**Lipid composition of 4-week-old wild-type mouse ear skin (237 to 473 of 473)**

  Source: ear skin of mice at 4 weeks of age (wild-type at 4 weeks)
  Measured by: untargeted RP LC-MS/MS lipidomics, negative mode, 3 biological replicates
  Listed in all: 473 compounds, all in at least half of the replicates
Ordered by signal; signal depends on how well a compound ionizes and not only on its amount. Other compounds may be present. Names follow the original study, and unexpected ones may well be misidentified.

rank	compound	seen in
237	SM 20:2;O2/20:0	3/3
238	Cer 17:1;O2/16:0	3/3
239	PG 18:2_18:2	3/3
240	Cer 18:2;O2/26:0;O	3/3
241	HexCer 18:1;O2/20:0	3/3
242	LPC 18:1	3/3
243	Cer 18:0;O2/16:0	3/3
244	PC 23:0_18:2	3/3
245	LPE 18:1	3/3
246	PE P-18:0/20:1	3/3
247	Cer 17:1;O2/36:1;O	3/3
248	HexCer 18:1;O2/24:2	3/3
249	SM 17:1;O2/22:0	3/3
250	CerEOS 71:3	3/3
251	SM 14:0;O2/20:0	3/3
252	Cer 18:1;O2/32:0	3/3
253	PG 16:0_18:2	3/3
254	PC P-18:0/20:4	3/3
255	PG 18:1_22:6	3/3
256	Cer 17:1;O2/22:0	3/3
257	Cer 17:1;O2/34:1;O	3/3
258	PE P-18:0/20:3	3/3
259	PS 20:0_18:2	3/3
260	PG 22:6_22:6	3/3
261	PS 18:1_22:6	3/3
262	PC 22:1_18:2	3/3
263	PG 18:1_18:2	3/3
264	Cer 18:0;O3/16:0;O	3/3
265	PC 24:1_18:2	3/3
266	Cer 17:1;O2/30:0;O	3/3
267	LPE 16:0	3/3
268	PC 14:0_14:0	3/3
269	PC P-16:0/16:0	3/3
270	PC 15:0_16:1	3/3
271	LPC 23:0	3/3
272	PC P-16:0/18:1	3/3
273	Cer 18:1;O2/36:1	3/3
274	Cer 17:1;O2/26:1	3/3
275	Cer 18:0;O3/26:1;O	3/3
276	FA 20:2	3/3
277	PE 22:0_20:4	3/3
278	LPC 18:2	3/3
279	PE 18:1_22:1	3/3
280	FA 40:1	3/3
281	Cer 18:1;O2/17:0;O	3/3
282	CerEOS 61:3	3/3
283	Cer 17:1;O2/32:0	3/3
284	LPC 25:0	3/3
285	PG 18:1_18:1	3/3
286	PE P-17:0/18:1	3/3
287	Cer 18:0;O3/16:0	3/3
288	PC P-16:0/18:2	3/3
289	SM 14:1;O2/21:0	3/3
290	PI 18:0_22:4	3/3
291	Cer 22:0;O3/20:1;O	3/3
292	PE 16:1_20:4	3/3
293	PG 18:2_22:6	3/3
294	PE 17:1_18:2	3/3
295	PC P-16:0/22:6	3/3
296	PE P-15:0/18:1	3/3
297	FA 22:5	3/3
298	PE 18:1_19:1	3/3
299	PS 20:0_18:1	3/3
300	FA 29:0	3/3
301	CerEOS 69:5	3/3
302	CerEOS 72:3	3/3
303	PC 18:1_22:1	3/3
304	Cer 18:1;O2/18:0;O	3/3
305	PE P-15:0/20:4	3/3
306	PC 17:0_20:4	3/3
307	FA 20:3	3/3
308	PI 18:1_22:6	3/3
309	FA 30:1	3/3
310	PE 15:0_18:1	3/3
311	PI 16:0_16:2	3/3
312	PS 16:0_22:6	3/3
313	LPC 26:0	3/3
314	CerEOS 67:4	3/3
315	Cer 18:1;O2/34:1	3/3
316	LPI 18:0	3/3
317	PC 24:0_20:4	3/3
318	PI 18:1_22:5	3/3
319	PE 22:0_18:2	3/3
320	PC 19:1_18:2	3/3
321	PE 15:0_18:2	3/3
322	PE P-20:0/22:6	3/3
323	PE 22:1_20:4	3/3
324	PC 19:0_18:2	3/3
325	Cer 18:0;O3/24:0;O	3/3
326	FAHFA 18:2/36:0	3/3
327	FAHFA 18:2/28:0	3/3
328	PI 16:1_18:2	3/3
329	Cer 18:1;O2/28:1	3/3
330	FA 33:1	3/3
331	PE 24:1_20:4	3/3
332	PG 18:0_18:1	3/3
333	PE P-14:0/20:4	3/3
334	PE P-17:0/22:6	3/3
335	Cer 18:0;O2/18:0;O	3/3
336	PE 18:0_22:5	3/3
337	PC 23:0_16:1	3/3
338	Cer 18:1;O2/38:1	3/3
339	Cer 18:0;O3/17:0	3/3
340	PC 18:0_22:4	3/3
341	SM 14:0;O2/26:0	3/3
342	FA 31:0	3/3
343	PC P-16:0/22:5	3/3
344	Cer 18:1;O2/32:1	3/3
345	SM 14:1;O2/23:0	3/3
346	Cer 18:0;O3/22:0;O	3/3
347	Cer 18:1;O2/18:1	3/3
348	PE P-18:0/16:0	3/3
349	FA 28:1	3/3
350	PS 16:0_16:1	3/3
351	PE 17:0_20:4	3/3
352	CerEOS 64:3	3/3
353	PE 18:0_20:3	3/3
354	PC P-18:0/22:6	3/3
355	Cer 18:0;O3/17:0;O	3/3
356	Cer 18:1;O2/17:0	3/3
357	FA 19:1	3/3
358	PC 16:1_18:3	3/3
359	Cer 18:0;O2/30:0	3/3
360	PE P-16:0/24:4	3/3
361	Cer 16:0;O2/16:0;O	3/3
362	Cer 18:2;O2/16:0	3/3
363	CerEOS 73:5	3/3
364	PE P-17:0/18:2	3/3
365	FA 25:1	3/3
366	PE P-20:0/22:4	3/3
367	PG 16:1_18:1	3/3
368	Cer 18:1;O2/32:2	3/3
369	PE P-16:0/16:0	3/3
370	HexCer 20:2;O2/24:0	3/3
371	FAHFA 18:2/24:0	3/3
372	PE 16:0_18:0	3/3
373	PE P-15:0/18:2	3/3
374	PS 18:1_20:4	3/3
375	HexCer 18:1;O2/28:0	3/3
376	FA 37:1	3/3
377	FA 21:1	3/3
378	SM 22:2;O2/20:0	3/3
379	LPC 20:0	3/3
380	PE P-17:0/22:5	3/3
381	FAHFA 18:2/37:1	3/3
382	Cer 17:0;O3/16:0;O	3/3
383	LPE 20:4	3/3
384	Cer 18:1;O2/20:0;O	3/3
385	CerEOS 62:3	3/3
386	Cer 18:1;O2/30:1	3/3
387	Cer 18:1;O2/20:1	3/3
388	Cer 18:1;O2/34:0	3/3
389	PE P-18:0/22:5	3/3
390	OAHFA 18:1/40:1	3/3
391	FA 42:1	3/3
392	PC P-18:0/18:2	3/3
393	PE 16:0_16:0	3/3
394	PE P-19:0/20:4	3/3
395	FA 34:2	3/3
396	Cer 18:1;O2/14:0	3/3
397	PG 20:4_22:6	3/3
398	PE P-17:0/22:4	3/3
399	LPC 16:1	3/3
400	Cer 18:2;O2/16:0;O	3/3
401	PS 16:0_20:4	3/3
402	Cer 17:1;O2/20:0	3/3
403	CerEOS 64:1	3/3
404	FA 31:1	3/3
405	LPC 17:0	3/3
406	Cer 18:1;O2/22:1	3/3
407	Cer 18:0;O3/21:0	3/3
408	PE P-15:0/22:6	3/3
409	PS 22:6_22:6	3/3
410	LPC 24:1	3/3
411	LPE 18:2	3/3
412	FA 39:1	3/3
413	FA 44:1	3/3
414	FA 24:2	3/3
415	PG 22:5_22:6	3/3
416	Cer 17:1;O2/36:1	3/3
417	LPG 24:0	3/3
418	FA 23:1	3/3
419	Cer 18:0;O3/18:0;O	3/3
420	FAHFA 18:2/35:0	3/3
421	LPE 22:6	3/3
422	CerEOS 63:3	3/3
423	Cer 18:1;O2/34:2	3/3
424	PC 18:2_24:2	3/3
425	Cer 18:0;O3/18:0	3/3
426	LPE 24:0	3/3
427	PS 22:5_22:6	3/3
428	PS 18:2_22:6	3/3
429	SM 22:2;O2/22:1	3/3
430	LPI 16:0	3/3
431	PC P-18:0/18:1	3/3
432	PI 16:1_20:4	3/3
433	Cer 18:0;O3/20:0	3/3
434	Cer 18:1;O2/36:2	3/3
435	LPI 20:4	3/3
436	PE 16:2_18:2	3/3
437	LPC 21:0	3/3
438	FA 16:2	3/3
439	PC P-18:0/22:4	3/3
440	CerEOS 62:1	3/3
441	Cer 17:1;O2/20:1	3/3
442	LPG 18:2	3/3
443	LPI 18:1	3/3
444	LPC 15:0	3/3
445	Cer 18:0;O3/20:0;O	3/3
446	FA 22:2	3/3
447	LPS 18:0	3/3
448	LPG 18:1	3/3
449	LPC 14:0	3/3
450	Cer 18:1;O2/22:0;O	3/3
451	LPC 20:1	3/3
452	LPG 22:6	3/3
453	FA 41:1	3/3
454	LPC 22:6	3/3
455	Cer 18:0;O3/32:2	3/3
456	LPC 22:1	3/3
457	LPC 20:4	3/3
458	Cer 18:1;O2/18:2	3/3
459	Cer 17:1;O2/18:1	3/3
460	PG 20:5_22:6	3/3
461	Cer 17:0;O3/20:0	3/3
462	LPE 22:0	3/3
463	LPS 18:1	3/3
464	LPG 16:0	3/3
465	LPC 20:2	3/3
466	Cer 16:1;O2/22:0;O	3/3
467	Cer 17:1;O2/20:0;O	3/3
468	FA 26:2	3/3
469	LPI 18:2	3/3
470	PE P-20:0/20:4	2/3
471	FAHFA 20:4/18:1	3/3
472	LPS 22:6	3/3
473	LPS 18:2	3/3